## Complex lipids in fasting human plasma at baseline, enhanced physical activity arm (positive-ion LC-MS)

Participants were late middle-aged adults with no symptoms who are at familial and genetic risk of Alzheimer's disease. They were later randomized to three weekly sessions of supervised moderate-to-vigorous treadmill exercise. This plasma was drawn after fasting, before the programme started. Lipid-soluble metabolites in a methanol extract were measured by reverse-phase LC-MS/MS with positive electrospray ionization.

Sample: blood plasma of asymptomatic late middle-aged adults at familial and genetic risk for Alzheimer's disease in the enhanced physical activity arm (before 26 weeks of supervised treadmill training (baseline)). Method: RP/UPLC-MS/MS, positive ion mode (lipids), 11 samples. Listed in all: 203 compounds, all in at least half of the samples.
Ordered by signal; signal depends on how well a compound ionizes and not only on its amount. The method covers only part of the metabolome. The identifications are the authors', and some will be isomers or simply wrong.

| Name | Detected in |
| --- | --- |
| PC 16:0/18:2 | 11/11 |
| PC 18:0/18:2 (tentative) | 11/11 |
| PC 16:0/18:1 | 11/11 |
| PC 16:0/20:4 | 11/11 |
| SM 18:1;O2/24:1 or SM 18:2;O2/24:0 (tentative) | 11/11 |
| PC 18:0/20:4 | 11/11 |
| LPC 16:0 | 11/11 |
| Cholesterol | 11/11 |
| SM 34:1;O2 | 11/11 |
| PC 18:1/18:2 (tentative) | 11/11 |
| PC 16:0/22:6 | 11/11 |
| SM 18:1;O2/22:0 (tentative) | 11/11 |
| PC 18:0/18:1 | 11/11 |
| alpha-Tocopherol | 11/11 |
| SM 18:1;O2/24:0 | 11/11 |
| SM 42:3;O2 (tentative) | 11/11 |
| LPC 18:2 | 11/11 |
| LPC 18:0 | 11/11 |
| SM 18:1;O2/22:1 or SM 18:2;O2/22:0 or SM 16:1;O2/24:1 (tentative) | 11/11 |
| SM 18:1;O2/23:0 (tentative) | 11/11 |
| SM 38:1;O2 (tentative) | 11/11 |
| SM 41:2;O2 (tentative) | 11/11 |
| LPC 18:1 | 11/11 |
| SM 18:2;O2/16:0 or SM 18:1;O2/16:1 (tentative) | 11/11 |
| PC 18:2/18:2 | 11/11 |
| SM 18:1;O2/14:0 or SM 16:1;O2/16:0 (tentative) | 11/11 |
| PC 18:0/22:6 | 11/11 |
| SM 39:1;O2 (tentative) | 11/11 |
| Bilirubin | 11/11 |
| PE P-18:0/20:4 (tentative) | 11/11 |
| LPC 20:4 (tentative) | 11/11 |
| SM 18:1;O2/18:0 | 11/11 |
| PE 18:0/20:4 | 11/11 |
| SM 33:1;O2 (tentative) | 11/11 |
| PC 18:2/20:4 (tentative) | 11/11 |
| PC 16:1/18:2 (tentative) | 10/11 |
| SM 18:0;O2/16:0 (tentative) | 11/11 |
| PC 16:0/16:1 (tentative) | 11/11 |
| DG 18:1_18:2 | 11/11 |
| PI 18:0/20:4 | 11/11 |
| PC P-16:0/18:2 (tentative) | 11/11 |
| PC 16:0/20:3 (tentative) | 11/11 |
| PC 16:0/16:0 | 11/11 |
| SM 18:1;O2/18:1 or SM 18:2;O2/18:0 | 11/11 |
| SM 35:1;O2 | 11/11 |
| gamma-Tocopherol or beta-Tocopherol | 11/11 |
| PE 18:0/18:2 (tentative) | 11/11 |
| PC 16:0_18:3 (tentative) | 11/11 |
| DG 18:1_18:1 (tentative) | 11/11 |
| PC 16:0/18:3 (tentative) | 9/11 |
| PC 18:1/22:6 (tentative) | 11/11 |
| LPC 16:1 (tentative) | 11/11 |
| SM 37:1;O2 (tentative) | 11/11 |
| PE P-18:0/18:2 (tentative) | 11/11 |
| Retinol | 11/11 |
| PC 16:0/18:0 | 11/11 |
| PC P-16:0/18:1 (tentative) | 11/11 |
| SM 38:2;O2 (tentative) | 11/11 |
| PE P-16:0/20:4 (tentative) | 11/11 |
| CAR 10:0 | 11/11 |
| PC P-16:0/20:4 (tentative) | 11/11 |
| SM 36:0;O2 (tentative) | 11/11 |
| PC 14:0/20:4 (tentative) | 11/11 |
| HexCer 18:1;O2/24:1 (tentative) | 11/11 |
| SM 18:0;O2/22:0 (tentative) | 11/11 |
| Bilirubin (tentative) | 11/11 |
| CAR 18:1 | 11/11 |
| CAR 8:0 | 11/11 |
| SM 18:2;O2/23:1 (tentative) | 11/11 |
| PC P-16:0/16:0 (tentative) | 11/11 |
| SM 18:2;O2/24:2 (tentative) | 11/11 |
| HexCer 18:1;O2/16:0 | 11/11 |
| DG 18:2_18:2 (tentative) | 11/11 |
| Carotene diol | 11/11 |
| SM 39:2;O2 (tentative) | 11/11 |
| PE 16:0/20:4 (tentative) | 11/11 |
| LacCer 18:1;O2/16:0 | 11/11 |
| CAR 10:1 | 11/11 |
| Piperine | 11/11 |
| CAR 16:0 | 11/11 |
| SM 40:3;O2 (tentative) | 11/11 |
| PE 18:1/20:4 (tentative) | 11/11 |
| SM 32:2;O2 (tentative) | 11/11 |
| DG 16:0_18:2 (tentative) | 11/11 |
| CAR 14:1 (tentative) | 11/11 |
| Cer 42:3;O2 (tentative) | 11/11 |
| LPE 18:2 (tentative) | 11/11 |
| Cer 18:1;O2/16:0 | 11/11 |
| DG 18:1_20:4 (tentative) | 11/11 |
| CAR 12:0 | 11/11 |
| CAR 12:1 | 10/11 |
| PC 14:0/16:0 | 11/11 |
| PS 18:0_18:1 | 11/11 |
| SM 18:2;O2/18:1 (tentative) | 11/11 |
| DG 16:0_18:1 (tentative) | 11/11 |
| PE 16:0/18:1 | 11/11 |
| LPC P-16:0 (tentative) | 11/11 |
| LPE 20:4 (tentative) | 11/11 |
| SM 38:0;O2 (tentative) | 11/11 |
| CAR 18:2 (tentative) | 11/11 |
| Cer 18:2;O2/22:0 (tentative) | 11/11 |
| SM 43:1;O2 (tentative) | 11/11 |
| DG 18:2_20:4 (tentative) | 11/11 |
| LPE 18:0 | 11/11 |
| Cer 38:1;O2 (tentative) | 11/11 |
| PE 18:0/18:1 | 11/11 |
| PE 16:0/18:2 | 11/11 |
| PC 18:2/18:3 (tentative) | 11/11 |
| PI 18:0/18:2 | 11/11 |
| DG 16:1_18:1 (tentative) | 11/11 |
| PE 16:0/22:6 (tentative) | 11/11 |
| beta-Cryptoxanthin | 11/11 |
| SM 18:0;O2/14:0 (tentative) | 11/11 |
| PE P-18:0/18:1 | 11/11 |
| CAR 18:0 | 11/11 |
| Cer 18:1;O2/18:0 (tentative) | 11/11 |
| LPE 18:1 | 11/11 |
| PE P-16:0/18:1 (tentative) | 11/11 |
| LacCer 18:1;O2/24:1 (tentative) | 11/11 |
| PE 18:1/18:2 (tentative) | 11/11 |
| HexCer 18:2;O2/22:0 (tentative) | 11/11 |
| LPC 18:3 (tentative) | 11/11 |
| CAR 16:1 (tentative) | 11/11 |
| CAR 14:0 | 11/11 |
| PI 16:0/20:4 (tentative) | 11/11 |
| SM 31:1;O2 (tentative) | 11/11 |
| PE 18:0/22:6 (tentative) | 11/11 |
| PE P-16:0/18:2 (tentative) | 11/11 |
| Sphingosine 1-phosphate | 11/11 |
| DG 16:1_18:2 (tentative) | 11/11 |
| CAR 26:0 (tentative) | 11/11 |
| DG 34:3 (tentative) | 11/11 |
| SM 33:2;O2 (tentative) | 11/11 |
| HexCer 18:1;O2/18:0 | 11/11 |
| PC 16:1/18:3 (tentative) | 11/11 |
| DG 14:0_18:2 (tentative) | 11/11 |
| LacCer 18:1;O2/22:0 (tentative) | 11/11 |
| Cer 40:2;O2 (tentative) | 11/11 |
| DG 16:1_20:4 (tentative) | 11/11 |
| HexCer 18:1;O2/24:1;OH (tentative) | 11/11 |
| Palmitoylcholine | 11/11 |
| Linoleoylcholine (tentative) | 11/11 |
| CAR 24:0 (tentative) | 11/11 |
| LPE P-18:0 (tentative) | 11/11 |
| PC P-16:0/16:1 (tentative) | 11/11 |
| DG 16:0_20:4 (tentative) | 9/11 |
| PI 16:0/18:1 (tentative) | 11/11 |
| SM 38:3;O2 (tentative) | 11/11 |
| DG 18:0/20:4 (tentative) | 11/11 |
| CAR 26:1 (tentative) | 11/11 |
| Cer 18:0;O2/16:0 | 11/11 |
| DG 18:2_18:3 (tentative) | 11/11 |
| PI 18:0/18:1 (tentative) | 11/11 |
| Arachidonoylcholine | 11/11 |
| Cer 18:0;O2/18:0 (tentative) | 11/11 |
| Cholest-4-en-3-one | 11/11 |
| Oleoylcholine | 11/11 |
| Cer 18:2;O2/18:0 (tentative) | 11/11 |
| DG 14:0_18:1 or DG 16:0_16:1 (tentative) | 11/11 |
| DG 18:1_18:3 (tentative) | 8/11 |
| PI 16:0/18:2 | 11/11 |
| LPC 24:0 | 11/11 |
| Stearoylcholine (tentative) | 11/11 |
| DG 18:2_22:6 (tentative) | 11/11 |
| Sphingosine | 11/11 |
| CAR 20:1 (tentative) | 11/11 |
| CAR 18:1;DC (tentative) | 11/11 |
| CAR 18:0;DC (tentative) | 11/11 |
| CAR 20:4 | 11/11 |
| CAR 18:3 (tentative) | 11/11 |
| LPE P-18:1 (tentative) | 10/11 |
| Sphinganine 1-phosphate | 11/11 |
| 2-Aminooctanoic acid | 11/11 |
| Sphingadienine | 8/11 |
| DG 32:1 (tentative) | 8/11 |
| CAR 20:3 (tentative) | 11/11 |
| Sphinganine | 11/11 |
| CAR 17:0 (tentative) | 11/11 |
| Campesterol | 11/11 |
| CAR 24:1 (tentative) | 11/11 |
| Cer 17:1;O2/16:0 (tentative) | 11/11 |
| CAR 18:1;OH | 11/11 |
| CAR 20:2 (tentative) | 11/11 |
| DG 16:0_18:3 (tentative) | 10/11 |
| DG 16:0_22:6 (tentative) | 10/11 |
| Cer 35:1;O2 (tentative) | 11/11 |
| beta-Sitosterol | 10/11 |
| Retinal | 11/11 |
| HexCer 18:1;O2/23:1 or HexCer 17:1;O2/24:1 (tentative) | 9/11 |
| Heme | 9/11 |
| Docosahexaenoylcholine | 11/11 |
| Dihomo-linolenoylcholine | 11/11 |
| Cer 18:2;O2/16:0 (tentative) | 11/11 |
| CAR 22:0 (tentative) | 9/11 |
| Cer 32:1;O2 (tentative) | 10/11 |
| Carboxyibuprofen | 10/11 |
| CAR 20:0 (tentative) | 8/11 |
| PE 18:2_18:2 (tentative) | 8/11 |
| SPB 16:1;O2 (tentative) | 11/11 |
| CAR 22:6 (tentative) | 11/11 |
| CAR 22:5 (tentative) | 9/11 |
| CAR 22:4 (tentative) | 10/11 |
| PE 16:0_16:0 (tentative) | 9/11 |

Phosphatidylcholines with palmitic or stearic acid paired to linoleic, oleic or arachidonic acid lead the list. They are followed by sphingomyelins, lysophosphatidylcholines and cholesterol, which matches the lipid make-up of circulating lipoproteins. Fat-soluble vitamins are also detected, such as alpha-tocopherol and retinol.